ADH3, Alcohol dehydrogenase 3, mitochondrial in Saccharomyces cerevisiae [P07246]

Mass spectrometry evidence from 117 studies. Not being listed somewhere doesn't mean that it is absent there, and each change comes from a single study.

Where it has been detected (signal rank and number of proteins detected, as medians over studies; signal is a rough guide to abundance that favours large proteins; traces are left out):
meiotic cells; #83 of 2600 (1 study)
cultured cells; #300 of 2800 (95 studies, middle half 220 to 380)
colonies; #360 of 2500 (1 study)
yeast bread (Triticum aestivum with Saccharomyces cerevisiae); #790 of 1400 (1 study)

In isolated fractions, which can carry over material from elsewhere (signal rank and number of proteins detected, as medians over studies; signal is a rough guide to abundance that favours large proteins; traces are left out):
cultured cells, mitochondria; #70 of 2600 (7 studies, 22 to 120)
cultured cells, 3,000 g pellet; #140 of 3900 (1 study)
cultured cells, 1,000 g pellet; #170 of 3900 (1 study)
cultured cells, 6,000 g pellet; #420 of 4000 (1 study)
cultured cells, soluble fraction; #360 of 2200 (4 studies, 180 to 410)
cultured cells, vacuoles; #300 of 1600 (4 studies, 60 to 380)
cultured cells, carbonate-washed membranes; #440 of 2900 (1 study)
cultured cells, nucleus; #540 of 3400 (2 studies, 290 to 780)
cultured cells, crude membranes; #650 of 3500 (1 study)
cultured cells, vacuolar membrane; #590 of 2600 (1 study)
cultured cells, chromatin; #850 of 4300 (2 studies, 800 to 890)
cultured cells, insoluble fraction; #740 of 3000 (2 studies, 550 to 930)

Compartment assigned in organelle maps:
mitochondrion; yeast cells

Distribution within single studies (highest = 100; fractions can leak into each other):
fractions of cultured cells: 3,000 g pellet 100, 1,000 g pellet 77, 6,000 g pellet 25, 12,000 g pellet 1, down to 78,000 g pellet 1

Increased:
nitrogen limitation (C/N 30) vs carbon limitation — Saccharomyces cerevisiae chemostat cultures at dilution rate 0.2 per hour — 1.4x (n=2)
nitrogen limitation (C/N 50) vs carbon limitation — Saccharomyces cerevisiae chemostat cultures at dilution rate 0.2 per hour — 1.4x (n=2)
37 °C for 60 min vs 25 °C, Hsf1-depleted Msn2/4-deleted cells — Saccharomyces cerevisiae cells — 1.5x (n=3)
41°C for 4 h vs 25°C, in wild-type — Saccharomyces cerevisiae BY4741 cells grown in YPD — 2.2x (n=3)
desiccated and rehydrated soluble fraction vs total lysate — clarified lysate of Saccharomyces cerevisiae BY4742 cells from log-phase culture — 1.8x (n=3)
ethanol vs glucose as carbon source, wild type — Saccharomyces cerevisiae cells — 2.6x (n=4)
oleate vs glucose as carbon source — whole cells of Saccharomyces cerevisiae strain BY4741 — 2.1x (n=4)

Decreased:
12 °C vs 30 °C — Saccharomyces cerevisiae bioethanol strain Ethanol Red grown in anaerobic glucose-limited chemostats — 5.3x (n=3)
0.45 mM H2O2 (15 min) vs untreated, monosome fraction — sucrose gradient fractions of formaldehyde-crosslinked cytoplasmic extracts from Saccharomyces cerevisiae BY4741 cells — 3x (n=4)
10 mM 3-AT (15 min) vs untreated, monosome fraction — sucrose gradient fractions of formaldehyde-crosslinked cytoplasmic extracts from Saccharomyces cerevisiae BY4741 cells — 2.6x (n=4)
spe1 deletion vs wild type, both under 6 h nitrogen starvation — Saccharomyces cerevisiae BY4741 yeast cells — 1.6x (n=4)

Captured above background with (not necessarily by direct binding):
HA-PUB1 mutant N pull-down vs background control pull-down — anti-HA pull-downs from Saccharomyces cerevisiae cell lysates — 3.2x (n=5)

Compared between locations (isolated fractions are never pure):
pellet vs supernatant fraction, unstressed — high-speed sedimentation fractions of cross-linked lysate of Saccharomyces cerevisiae cells expressing Myc-tagged Tpk3 — 9.4x lower (n=3)